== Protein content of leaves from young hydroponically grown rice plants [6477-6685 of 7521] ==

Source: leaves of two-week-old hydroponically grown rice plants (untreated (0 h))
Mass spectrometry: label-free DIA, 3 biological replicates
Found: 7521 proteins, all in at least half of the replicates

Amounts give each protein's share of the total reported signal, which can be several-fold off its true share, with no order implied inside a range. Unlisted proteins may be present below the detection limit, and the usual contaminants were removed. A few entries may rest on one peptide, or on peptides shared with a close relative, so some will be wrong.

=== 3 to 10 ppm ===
gene	description
ABCG44	ABC transporter G family member 44
CML9	Probable calcium-binding protein CML9
COQ5	2-methoxy-6-polyprenyl-1,4-benzoquinol methylase, mitochondrial
CPS2	Ent-copalyl diphosphate synthase 2, chloroplastic
CPT1	Coleoptile phototropism protein 1
E2DXA4	Cytidine/deoxycytidylate deaminase
EXLB1	Expansin-like B1
KTI12	Protein KTI12 homolog
LOC_Os03g53720	non-specific serine/threonine protein kinase
LOC_Os10g38160	glutathione transferase
LOC_Os11g34300	MRG family protein, putative, expressed
LOC_Os12g08630	Retrotransposon protein, putative, Ty3-gypsy subclass
MET1B	DNA (cytosine-5)-methyltransferase 1B
nad2	NADH dehydrogenase subunit 2
OBGC1	Probable GTP-binding protein OBGC1, chloroplastic
OJ1003_C06.132	ATP synthase mitochondrial F1 complex assembly factor2
OJ1714_H10.131	Os07g0161000 protein
OJ991214_12.17	OJ991214_12.17 protein
Os01g0105900	Os01g0105900 protein
Os01g0116600	Os01g0116600 protein
Os01g0148000	E3 ubiquitin-protein ligase
Os01g0160100	pyruvate decarboxylase
Os01g0184500	DEAD-box ATP-dependent RNA helicase 39
Os01g0217500	4-methyl-5(B-hydroxyethyl)-thiazol monophosphate biosynthesis enzyme
Os01g0235100	Os01g0235100 protein
Os01g0263300	Peroxidase
Os01g0303200	Os01g0303200 protein
Os01g0314800	Os01g0314800 protein
Os01g0335700	Os01g0335700 protein
Os01g0363900	HASTY
Os01g0527400	Os01g0527400 protein
Os01g0556400	DnaJ-like protein
Os01g0559600	C13 endopeptidase NP1
Os01g0562600	Os01g0562600 protein
Os01g0585600	Os01g0585600 protein
Os01g0618900	Os01g0618900 protein
Os01g0649200	Os01g0649200 protein
Os01g0674100	Os01g0674100 protein
Os01g0706500	Os01g0706500 protein
Os01g0739700	Elicitor inducible beta-1,3-glucanase NtEIG-E76
Os01g0758400	Phosphatidate cytidylyltransferase
Os01g0773100	Dymeclin
Os01g0835000	Os01g0835000 protein
Os01g0861700	Os01g0861700 protein
Os01g0874900	glycine hydroxymethyltransferase
Os01g0899000	Os01g0899000 protein
Os01g0934200	Os01g0934200 protein
Os01g0964000	NTGP1
Os02g0152600	Os02g0152600 protein
Os02g0167000	Os02g0167000 protein
Os02g0185200	Cytochrome P450
Os02g0205400	Serine-threonine kinase receptor-associated protein
Os02g0256100	Os02g0256100 protein
Os02g0267000	Os02g0267000 protein
Os02g0280100	Os02g0280100 protein
Os02g0450000	Os02g0450000 protein
Os02g0516800	Gt-2-related-like
Os02g0654400	Os02g0654400 protein
Os02g0697200	Os02g0697200 protein
Os02g0739000	Helicase
Os02g0754100	DIS3-like exonuclease 2
Os03g0136600	Os03g0136600 protein
Os03g0146000	GTP-binding protein
Os03g0180300	Os03g0180300 protein
Os03g0232500	Os03g0232500 protein
Os03g0286300	Os03g0286300 protein
Os03g0310800	Os03g0310800 protein
Os03g0312300	Os03g0312300 protein
Os03g0434400	Os03g0434400 protein
Os03g0731050	Os03g0731050 protein
Os03g0854300	Expressed protein
Os04g0142400	OSJNBb0049I21.1 protein
Os04g0284900	Os04g0284900 protein
Os04g0388500	Os04g0388500 protein
Os04g0435500	OSJNBb0086G13.14 protein
Os04g0501700	Gamma-tubulin complex component
Os04g0670000	Reticulon-like protein
Os04g0680300	OSJNBb0017I01.18 protein
Os05g0115800	Os05g0115800 protein
Os05g0190300	Acid phosphatase
Os05g0209400	Os05g0209400 protein
Os05g0220100	Post-GPI attachment to proteins factor 3
Os05g0372000	Os05g0372000 protein
Os05g0420200	Os05g0420200 protein
Os05g0454500	Os05g0454500 protein
Os05g0555600	Glutamate synthase 2 [NADH], chloroplastic
Os06g0120732	H(+)-transporting two-sector ATPase
Os06g0128500	Large ribosomal subunit protein uL29m
Os06g0130000	microtubule-severing ATPase
Os06g0147800	mitogen-activated protein kinase kinase
Os06g0150100	Os06g0150100 protein
Os06g0260500	3-ketoacyl-CoA synthase
Os06g0282000	Os06g0282000 protein
Os06g0297800	Os06g0297800 protein
Os06g0475400	HGA1
Os06g0489500	tRNA(adenine(34)) deaminase
Os06g0495700	Os06g0495700 protein
Os06g0505302	Os06g0505302 protein
Os06g0607200	Os06g0607200 protein
Os06g0609600	Calcium-binding EF hand-like protein
Os06g0644600	Os06g0644600 protein
Os06g0649900	Os06g0649900 protein
Os06g0651200	Os06g0651200 protein
Os07g0127500	Os07g0127500 protein
Os07g0202450	Dim1p
Os07g0458700	Os07g0458700 protein
Os07g0502900	Os07g0502900 protein
Os07g0506700	Os07g0506700 protein
Os07g0556300	Os07g0556300 protein
Os07g0568300	Zinc finger CCCH domain-containing protein 50
Os07g0660700	WD repeat-containing protein 55
Os08g0152800	Os08g0152800 protein
Os08g0159900	DEAD-box ATP-dependent RNA helicase 42
Os08g0200400	Os08g0200400 protein
Os08g0252100	Os08g0252100 protein
Os08g0482100	Os08g0482100 protein
Os09g0363800	Os09g0363800 protein
Os09g0502500	Os09g0502500 protein
Os09g0505100	Os09g0505100 protein
Os10g0581000	Os10g0581000 protein
Os11g0240900	Os11g0240900 protein
Os11g0518900	Os11g0518900 protein
Os11g0525800	Os11g0525800 protein
Os11gRGA10	NBS-LRR type protein
Os12g0166500	Os12g0166500 protein
Os12g0290600	Os12g0290600 protein
Os12g0638400	Os12g0638400 protein
OSJNBa0008D12.5	Amino acid permease
OSJNBa0014O06.3	Uncharacterized protein
OSJNBa0016E03.4	Uncharacterized protein
OSJNBa0036C12.9	UspA domain-containing protein
OSJNBa0052F07.23	Os03g0799100 protein
OSJNBa0094F01.3	PRA1 family protein
OSJNBb0012A20.8	LeOPT1-oligopeptide transporter
OSJNBb0028C01.30	Cytochrome oxidase assembly protein
OSJNBb0060O16.25-3	Carbamoyl-phosphate synthetase small subunit-like
OsJ_00865	Transcription factor GTE4
OsJ_01098	Uncharacterized protein
OsJ_02219	RWD domain-containing protein
OsJ_02535	C3HC-type domain-containing protein
OsJ_03979	Uncharacterized protein
OsJ_07520	Uncharacterized protein
OsJ_08170	PHD-type domain-containing protein
OsJ_08501	Ferredoxin--nitrite reductase, chloroplastic
OsJ_08723	non-specific serine/threonine protein kinase
OsJ_09133	Folylpolyglutamate synthase
OsJ_09136	HMA domain-containing protein
OsJ_09630	Tr-type G domain-containing protein
OsJ_09968	Uncharacterized protein
OsJ_10479	Rab3 GTPase-activating protein catalytic subunit
OsJ_10626	YTH domain-containing family protein
OsJ_10876	NAD(P)-binding domain-containing protein
OsJ_11146	Uncharacterized protein
OsJ_11545	MORF/ORRM1/DAG-like MORF domain-containing protein
OsJ_12557	Myb/SANT-like domain-containing protein
OsJ_12710	BOS complex subunit TMEM147
OsJ_12952	GB1/RHD3-type G domain-containing protein
OsJ_13374	Uncharacterized protein
OsJ_14094	non-reducing end alpha-L-arabinofuranosidase
OsJ_14760	thioredoxin-dependent peroxiredoxin
OsJ_15774	tRNA pseudouridine(55) synthase
OsJ_16322	OSJNBb0034I13.3 protein
OsJ_16981	J domain-containing protein
OsJ_19829	Protein transport protein sec16
OsJ_21959	DNA-directed RNA polymerase
OsJ_23699	Uncharacterized protein
OsJ_24320	Transmembrane protein 135 N-terminal domain-containing protein
OsJ_24584	Uncharacterized protein
OsJ_25287	t-SNARE coiled-coil homology domain-containing protein
OsJ_25655	Uncharacterized protein
OsJ_25720	Uncharacterized protein
OsJ_26407	Cysteine-rich transmembrane CYSTM domain-containing protein
OsJ_27363	carbonic anhydrase
OsJ_27462	Defective in cullin neddylation protein
OsJ_30101	Zinc finger CCCH domain-containing protein 19
OsJ_31135	Myosin heavy chain
OsJ_31642	HRDC domain-containing protein
OsJ_32215	phospholipase D
OsJ_32889	Uncharacterized protein
OsJ_33729	Uncharacterized protein
OsJ_34895	Ubiquitin-like protease family profile domain-containing protein
OsJ_35544	Methyltransferase type 11 domain-containing protein
OsJ_36060	Hydrophobic seed protein domain-containing protein
OsJ_36287	Uncharacterized protein
OsJ_36748	Uncharacterized protein
OsJ_36905	Ubiquitin carboxyl-terminal hydrolase
P0007F06.35-2	Os01g0673800 protein
P0020E09.22-1	E3 ubiquitin-protein ligase listerin
P0025D05.29	Putative subtilisin-like protein
P0039H02.109	Neurofilament triplet M protein-like protein
P0406E03.34-1	Myosin heavy chain-like protein
P0418E08.117	Os07g0241800 protein
P0470D12.142-1	Os07g0673400 protein
P0471A11.31-1	Os02g0757900 protein
P0472F10.20-1	ASR2
P0496C02.119	Glycosyltransferase
P0501E09.36-1	Na+/H+ antiporter
P0585G03.15-1	Os02g0742000 protein
P0681F05.132	Os07g0531500 protein
P0683F02.6-1	protein-serine/threonine phosphatase
PIB	Pib
PRMT3	Probable protein arginine N-methyltransferase 3
Q00575	Peroxidase component PR-2 and/or 4
Q7XV93	cDNA clone:J023074I17, full insert sequence
SFR2	Beta-glucosidase-like SFR2, chloroplastic
SPS3/SPS2	Probable solanesyl-diphosphate synthase 3, chloroplastic
SS1	Soluble starch synthase 1, chloroplastic/amyloplastic
TAP46	PP2A regulatory subunit TAP46
YSL14	Probable metal-nicotianamine transporter YSL14